# PF3D7_0901800 (Uncharacterized protein), Plasmodium falciparum

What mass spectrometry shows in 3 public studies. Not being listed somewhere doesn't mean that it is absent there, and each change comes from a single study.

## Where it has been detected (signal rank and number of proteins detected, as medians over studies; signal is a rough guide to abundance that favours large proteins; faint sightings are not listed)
  asexual blood stage (Plasmodium falciparum with Homo sapiens) [#1400 of 5900 (1 study)]
  cultured cells [#2100 of 3800 (2 studies, 1400 to 2700)]
  gametocytes [#2900 of 4300 (1 study)]